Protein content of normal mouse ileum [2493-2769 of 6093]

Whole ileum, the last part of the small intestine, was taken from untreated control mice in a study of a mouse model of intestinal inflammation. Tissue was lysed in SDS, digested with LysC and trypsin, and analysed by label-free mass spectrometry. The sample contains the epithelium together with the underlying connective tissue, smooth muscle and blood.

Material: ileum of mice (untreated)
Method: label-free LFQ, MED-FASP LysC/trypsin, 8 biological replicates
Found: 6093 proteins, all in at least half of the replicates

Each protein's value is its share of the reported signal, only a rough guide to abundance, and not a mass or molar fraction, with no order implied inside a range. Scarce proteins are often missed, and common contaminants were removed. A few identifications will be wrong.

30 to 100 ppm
gene name	accession	description
Aarsd1	Q3THG9	Alanyl-tRNA editing protein Aarsd1
Acad10	Q8K370	Acyl-CoA dehydrogenase family member 10
Actl6a	Q9Z2N8	Actin-like protein 6A
Ado	Q6PDY2	2-aminoethanethiol dioxygenase
Adprh	P54923	ADP-ribosylhydrolase ARH1
Agpat2	Q8K3K7	1-acyl-sn-glycerol-3-phosphate acyltransferase beta
Ahcyl1	Q80SW1	S-adenosylhomocysteine hydrolase-like protein 1
Akap13	E9Q394	A-kinase anchor protein 13
Alox15	P39654	Polyunsaturated fatty acid lipoxygenase ALOX15
Ankrd50	F7BE84	Ankyrin repeat domain 50
Apoc1	P34928	Apolipoprotein C-I
Appl1	Q8K3H0	DCC-interacting protein 13-alpha
Appl2	Q8K3G9	DCC-interacting protein 13-beta
Aqr	Q8CFQ3	RNA helicase aquarius
Arglu1	Q3UL36	Arginine and glutamate-rich protein 1
Arhgap18	Q8K0Q5	Rho GTPase-activating protein 18
Arhgap5	P97393	Rho GTPase-activating protein 5
Arhgef2	Q60875	Rho guanine nucleotide exchange factor 2
Arpin	Q9D0A3	Arpin
Arpp19	P56212	cAMP-regulated phosphoprotein 19
Ascc3	E9PZJ8	Activating signal cointegrator 1 complex subunit 3
Atp1b3	P97370	Sodium/potassium-transporting ATPase subunit beta-3
Bphl	Q8R164	Serine hydrolase BPHL
Bpnt2	Q80V26	Golgi-resident adenosine 3',5'-bisphosphate 3'-phosphatase
Brcc3	P46737	Lys-63-specific deubiquitinase BRCC36
Brox	Q8K2Q7	BRO1 domain-containing protein BROX
Btnl6	A2CG22	Butyrophilin-like 6
Cant1	Q8VCF1	Soluble calcium-activated nucleotidase 1
Carm1	Q9WVG6	Histone-arginine methyltransferase CARM1
Casp3	P70677	Caspase-3
Cav2	Q9WVC3	Caveolin-2
Cbx5	Q61686	Chromobox protein homolog 5
Ccl6	P27784	C-C motif chemokine 6
Cd44	P15379	CD44 antigen
Cdv3	Q4VAA2	Protein CDV3
Cers6	Q8C172	Ceramide synthase 6
Chkb	O55229	Choline/ethanolamine kinase
Chmp1b1	Q99LU0	Charged multivesicular body protein 1B1
Clybl	Q8R4N0	Citramalyl-CoA lyase, mitochondrial
Cog2	Q921L5	Conserved oligomeric Golgi complex subunit 2
Col1a1	P11087	Collagen alpha-1(I) chain
Col6a5	A6H584	Collagen alpha-5(VI) chain
Cops6	O88545	COP9 signalosome complex subunit 6
Cops8	Q8VBV7	COP9 signalosome complex subunit 8
Coq6	Q8R1S0	Ubiquinone biosynthesis monooxygenase COQ6, mitochondrial
Cpsf2	O35218	Cleavage and polyadenylation specificity factor subunit 2
Creld2	Q9CYA0	Protein disulfide isomerase Creld2
Crkl	P47941	Crk-like protein
Crybg2	A0A2I3BQG2	Crystallin beta-gamma domain containing 2
Csnk1d	Q9DC28	Casein kinase I isoform delta
Cstf1	Q99LC2	Cleavage stimulation factor subunit 1
Ctnnbl1	Q9CWL8	Beta-catenin-like protein 1
Ctps1	P70698	CTP synthase 1
Ctsh	P49935	Pro-cathepsin H
Cwc22	Q8C5N3	Pre-mRNA-splicing factor CWC22 homolog
Cyp20a1	Q8BKE6	Cytochrome P450 20A1
Ddc	O88533	Aromatic-L-amino-acid decarboxylase
Dhfr	P00375	Dihydrofolate reductase
Dhodh	O35435	Dihydroorotate dehydrogenase (quinone), mitochondrial
Dhx30	Q99PU8	ATP-dependent RNA helicase DHX30
Dhx32	Q8BZS9	Putative pre-mRNA-splicing factor ATP-dependent RNA helicase DHX32
Dhx38	Q80X98	Pre-mRNA-splicing factor ATP-dependent RNA helicase PRP16
Dis3	Q9CSH3	Exosome complex exonuclease RRP44
Dnajb4	Q9D832	DnaJ homolog subfamily B member 4
Dock6	Q8VDR9	Dedicator of cytokinesis protein 6
Dpy30	Q99LT0	Protein dpy-30 homolog
Drg2	Q9QXB9	Developmentally-regulated GTP-binding protein 2
Dynll2	Q9D0M5	Dynein light chain 2, cytoplasmic
Echdc1	Q9D9V3	Ethylmalonyl-CoA decarboxylase
Egfr	Q01279	Epidermal growth factor receptor
Elmo1	Q8BPU7	Engulfment and cell motility protein 1
Elp1	Q7TT37	Elongator complex protein 1
Eny2	Q9JIX0	Transcription and mRNA export factor ENY2
Exoc2	Q9D4H1	Exocyst complex component 2
Exoc4	O35382	Exocyst complex component 4
Exoc8	Q6PGF7	Exocyst complex component 8
Fadd	Q61160	FAS-associated death domain protein
Fam114a2	Q8VE88	Protein FAM114A2
Fam83e	Q80XS7	Protein FAM83E
Farp2	Q91VS8	FERM, ARHGEF and pleckstrin domain-containing protein 2
Fip1l1	Q9D824	Pre-mRNA 3'-end-processing factor FIP1
Fndc3a	Q8BX90	Fibronectin type-III domain-containing protein 3A
Fut8	Q9WTS2	Alpha-(1,6)-fucosyltransferase
Fxr2	Q9WVR4	RNA-binding protein FXR2
Gaa	P70699	Lysosomal alpha-glucosidase
Galnt1	O08912	Polypeptide N-acetylgalactosaminyltransferase 1
Gatad2a	Q8CHY6	Transcriptional repressor p66 alpha
Gatd1	Q8BFQ8	Glutamine amidotransferase-like class 1 domain-containing protein 1
Gbp7	Q91Z40	Guanylate-binding protein 7
Gcat	O88986	2-amino-3-ketobutyrate coenzyme A ligase, mitochondrial
Gm1123	Q1RME4	CAR-like soluble protein
Golga3	P55937	Golgin subfamily A member 3
Golga5	Q9QYE6	Golgin subfamily A member 5
Gphn	Q8BUV3	Gephyrin
Grb7	Q03160	Growth factor receptor-bound protein 7
Grk2	Q99MK8	Beta-adrenergic receptor kinase 1
Gstk1	Q9DCM2	Glutathione S-transferase kappa 1
Gstm3	P19639	Glutathione S-transferase Mu 3
Gtf3c1	Q8K284	General transcription factor 3C polypeptide 1
Gucy2c	Q3UWA6	Guanylyl cyclase C
Heatr5b	Q8C547	HEAT repeat-containing protein 5B
Hectd4	E9Q2E4	HECT domain E3 ubiquitin protein ligase 4
Herc1	E9PZP8	HECT-type E3 ubiquitin transferase
Hibadh	Q99L13	3-hydroxyisobutyrate dehydrogenase, mitochondrial
Hk3	Q3TRM8	Hexokinase-3
Hmox2	O70252	Heme oxygenase 2
Hnf4a	P49698	Hepatocyte nuclear factor 4-alpha
Hnrnph3	D3Z3N4	Heterogeneous nuclear ribonucleoprotein H3
Hook1	Q8BIL5	Protein Hook homolog 1
Hspa14	Q99M31	Heat shock 70 kDa protein 14
Ier3ip1	Q9CR20	Immediate early response 3-interacting protein 1
Inpp1	P49442	Inositol polyphosphate 1-phosphatase
Inpp5d	Q9ES52	Phosphatidylinositol 3,4,5-trisphosphate 5-phosphatase 1
Irag2	Q60664	Inositol 1,4,5-triphosphate receptor associated 2
Irf3	P70671	Interferon regulatory factor 3
Irf6	P97431	Interferon regulatory factor 6
Irgm2	A0A140LIF8	Immunity-related GTPase family M protein 2
Itch	Q8C863	E3 ubiquitin-protein ligase Itchy
Itga5	P11688	Integrin alpha-5
Itgam	P05555	Integrin alpha-M
Itgb2	P11835	Integrin beta-2
Itih1	Q61702	Inter-alpha-trypsin inhibitor heavy chain H1
Kiaa0319l	Q8K135	Dyslexia-associated protein KIAA0319-like protein
Klk1	P15947	Kallikrein-1
Kng1	O08677	Kininogen-1
Lama3	Q61789	Laminin subunit alpha-3
Ldah	Q8BVA5	Lipid droplet-associated hydrolase
Lrch4	Q921G6	Leucine-rich repeat and calponin homology domain-containing protein 4
Lsm8	Q6ZWM4	U6 snRNA-associated Sm-like protein LSm8
Lxn	P70202	Latexin
Ly75	Q60767	Lymphocyte antigen 75
Lzic	Q8K3C3	Protein LZIC
Mad2l1	Q9Z1B5	Mitotic spindle assembly checkpoint protein MAD2A
Map2k3	O09110	Dual specificity mitogen-activated protein kinase kinase 3
Mbd2	Q9Z2E1	Methyl-CpG-binding domain protein 2
Memo1	Q91VH6	Protein MEMO1
Mesd	Q9ERE7	LRP chaperone MESD
Mgst3	Q9CPU4	Glutathione S-transferase 3, mitochondrial
Mme	Q61391	Neprilysin
Mocs3	A2BDX3	Adenylyltransferase and sulfurtransferase MOCS3
Mrpl17	Q9D8P4	Large ribosomal subunit protein bL17m
Mrpl19	Q9D338	Large ribosomal subunit protein bL19m
Mrpl23	O35972	Large ribosomal subunit protein uL23m
Mrpl45	Q9D0Q7	Large ribosomal subunit protein mL45
Mrps23	Q8VE22	Small ribosomal subunit protein mS23
Mrps26	Q80ZS3	Small ribosomal subunit protein mS26
Mrps31	Q61733	Small ribosomal subunit protein mS31
Msh6	P54276	DNA mismatch repair protein Msh6
Nbeal2	Q6ZQA0	Neurobeachin-like protein 2
Ncam1	P13595	Neural cell adhesion molecule 1
Ndufa11	Q9D8B4	NADH dehydrogenase [ubiquinone] 1 alpha subcomplex subunit 11
Necap2	Q9D1J1	Adaptin ear-binding coat-associated protein 2
Nedd4l	Q8CFI0	E3 ubiquitin-protein ligase NEDD4-like
Nhlrc2	Q8BZW8	NHL repeat-containing protein 2
Nln	Q91YP2	Neurolysin, mitochondrial
Nlrc4	Q3UP24	NLR family CARD domain-containing protein 4
Nmral1	Q8K2T1	NmrA-like family domain-containing protein 1
Nt5c3a	Q9D020	Cytosolic 5'-nucleotidase 3A
Nucks1	Q80XU3	Nuclear ubiquitous casein and cyclin-dependent kinase substrate 1
Nudt16	Q6P3D0	U8 snoRNA-decapping enzyme
Nup153	E9Q3G8	Nuclear pore complex protein Nup153
Nup188	Q6ZQH8	Nucleoporin NUP188
Nup50	Q9JIH2	Nuclear pore complex protein Nup50
Nxf1	Q99JX7	Nuclear RNA export factor 1
Oas1a	P11928	2'-5'-oligoadenylate synthase 1A
Odr4	Q4PJX1	Protein odr-4 homolog
Oga	Q9EQQ9	Protein O-GlcNAcase
P2rx4	Q9JJX6	P2X purinoceptor 4
Pafah2	Q8VDG7	Platelet-activating factor acetylhydrolase 2, cytoplasmic
Paip1	Q8VE62	Polyadenylate-binding protein-interacting protein 1
Pak1	O88643	Serine/threonine-protein kinase PAK 1
Pak4	Q8BTW9	Serine/threonine-protein kinase PAK 4
Pam16	Q9CQV1	Mitochondrial import inner membrane translocase subunit TIM16
Paox	Q8C0L6	Peroxisomal N(1)-acetyl-spermine/spermidine oxidase
Parp12	Q8BZ20	Protein mono-ADP-ribosyltransferase PARP12
Pcbd1	P61458	Pterin-4-alpha-carbinolamine dehydratase
Pde2a	Q922S4	cGMP-dependent 3',5'-cyclic phosphodiesterase
Pdk2	Q9JK42	[Pyruvate dehydrogenase (acetyl-transferring)] kinase isozyme 2, mitochondrial
Pfkfb4	Q6DTY7	6-phosphofructo-2-kinase/fructose-2,6-bisphosphatase 4
Pkn2	Q8BWW9	Serine/threonine-protein kinase N2
Pkp1	P97350	Plakophilin-1
Plbd2	Q3TCN2	Putative phospholipase B-like 2
Pld4	Q8BG07	5'-3' exonuclease PLD4
Plg	P20918	Plasminogen
Pm20d1	Q8C165	N-fatty-acyl-amino acid synthase/hydrolase PM20D1
Ppme1	Q8BVQ5	Protein phosphatase methylesterase 1
Ppox	P51175	Protoporphyrinogen oxidase
Ppp6r1	Q7TSI3	Serine/threonine-protein phosphatase 6 regulatory subunit 1
Praf2	Q9JIG8	PRA1 family protein 2
Prkab1	Q9R078	5'-AMP-activated protein kinase subunit beta-1
Prpf3	Q922U1	U4/U6 small nuclear ribonucleoprotein Prp3
Prpf31	Q8CCF0	U4/U6 small nuclear ribonucleoprotein Prp31
Prpf38b	Q80SY5	Pre-mRNA-splicing factor 38B
Prps2	Q9CS42	Ribose-phosphate pyrophosphokinase 2
Pspc1	Q8R326	Paraspeckle component 1
Ptgis	O35074	Prostacyclin synthase
Ptgr2	Q8VDQ1	Prostaglandin reductase 2
Ptp4a2	O70274	Protein tyrosine phosphatase type IVA 2
Ptprf	A2A8L5	Receptor-type tyrosine-protein phosphatase F
Ptprk	P35822	Receptor-type tyrosine-protein phosphatase kappa
Pum2	Q80U58	Pumilio homolog 2
Rab25	Q9WTL2	Ras-related protein Rab-25
Rab27b	Q99P58	Ras-related protein Rab-27B
Rab3gap2	Q8BMG7	Rab3 GTPase-activating protein non-catalytic subunit
Rab4b	Q91ZR1	Ras-related protein Rab-4B
Rabep1	O35551	Rab GTPase-binding effector protein 1
Rars2	Q3U186	Probable arginine--tRNA ligase, mitochondrial
Rbm42	Q91V81	RNA-binding protein 42
Rcn3	Q8BH97	Reticulocalbin-3
Rela	Q04207	Transcription factor p65
Retreg3	Q9CQV4	Reticulophagy regulator 3
Rock1	P70335	Rho-associated protein kinase 1
Rpia	P47968	Ribose-5-phosphate isomerase
Rrm1	P07742	Ribonucleoside-diphosphate reductase large subunit
Sbf1	Q6ZPE2	Myotubularin-related protein 5
Sec14l2	Q99J08	SEC14-like protein 2
Selenoo	Q9DBC0	Protein adenylyltransferase SelO, mitochondrial
Sephs2	P97364	Selenide, water dikinase 2
Sf3a2	Q62203	Splicing factor 3A subunit 2
Sf3b6	P59708	Splicing factor 3B subunit 6
Sgta	Q8BJU0	Small glutamine-rich tetratricopeptide repeat-containing protein alpha
Sh3glb1	Q9JK48	Endophilin-B1
Shpk	Q9D5J6	Sedoheptulokinase
Sigmar1	O55242	Sigma non-opioid intracellular receptor 1
Sirt2	Q8VDQ8	NAD-dependent protein deacetylase sirtuin-2
Skic2	Q6NZR5	Superkiller complex protein 2
Slc26a2	Q62273	Sulfate transporter
Slc26a6	Q8CIW6	Solute carrier family 26 member 6
Slc30a7	Q9JKN1	Zinc transporter 7
Slc34a2	Q9DBP0	Sodium-dependent phosphate transport protein 2B
Slc4a1	P04919	Band 3 anion transport protein
Sltm	Q8CH25	SAFB-like transcription modulator
Smad4	P97471	Mothers against decapentaplegic homolog 4
Smc4	Q8CG47	Structural maintenance of chromosomes protein 4
Snrpb2	Q9CQI7	U2 small nuclear ribonucleoprotein B''
Spint2	Q9WU03	Kunitz-type protease inhibitor 2
Spryd4	Q91WK1	SPRY domain-containing protein 4
Srp14	P16254	Signal recognition particle 14 kDa protein
Srrm1	Q52KI8	Serine/arginine repetitive matrix protein 1
Ssh3	Q8K330	Protein phosphatase Slingshot homolog 3
Stx12	Q9ER00	Syntaxin-12
Sun2	Q8BJS4	SUN domain-containing protein 2
Svil	Q8K4L3	Supervillin
Syap1	Q9D5V6	Synapse-associated protein 1
Syk	P48025	Tyrosine-protein kinase SYK
Synpo	Q8CC35	Synaptopodin
Thbd	P15306	Thrombomodulin
Thoc2	B1AZI6	THO complex subunit 2
Thumpd3	P97770	tRNA (guanine(6)-N(2))-methyltransferase THUMP3
Tial1	P70318	Nucleolysin TIAR
Timm17b	Q9Z0V7	Mitochondrial import inner membrane translocase subunit Tim17-B
Tmem109	Q3UBX0	Voltage-gated monoatomic cation channel TMEM109
Tmem236	A2ARJ3	Transmembrane protein 236
Tmlhe	Q91ZE0	Trimethyllysine dioxygenase, mitochondrial
Tns2	Q8CGB6	Tensin-2
Tomm34	Q9CYG7	Mitochondrial import receptor subunit TOM34
Tomm7	Q9D173	Mitochondrial import receptor subunit TOM7 homolog
Trabd	Q99JY4	TraB domain-containing protein
Trappc12	Q8K2L8	Trafficking protein particle complex subunit 12
Trappc5	Q9CQA1	Trafficking protein particle complex subunit 5
Trim14	Q8BVW3	Tripartite motif-containing protein 14
Trnt1	Q8K1J6	CCA tRNA nucleotidyltransferase 1, mitochondrial
Tsnax	Q9QZE7	Translin-associated protein X
Tspan15	F7BWT7	Tetraspanin-15
Tubal3	Q3UX10	Tubulin alpha chain-like 3
Uaca	Q8CGB3	Uveal autoantigen with coiled-coil domains and ankyrin repeats
Ubap2l	Q80X50	Ubiquitin-associated protein 2-like
Ube3a	O08759	Ubiquitin-protein ligase E3A
Ubqln2	Q9QZM0	Ubiquilin-2
Uchl5	Q9WUP7	Ubiquitin carboxyl-terminal hydrolase isozyme L5
Usp39	Q3TIX9	Ubiquitin carboxyl-terminal hydrolase 39
Vps28	Q9D1C8	Vacuolar protein sorting-associated protein 28 homolog
Vrk1	Q80X41	Serine/threonine-protein kinase VRK1
Wasl	Q91YD9	Actin nucleation-promoting factor WASL
Wipf1	Q8K1I7	WAS/WASL-interacting protein family member 1
Yipf5	Q9EQQ2	Protein YIPF5
Zc3h18	Q0P678	Zinc finger CCCH domain-containing protein 18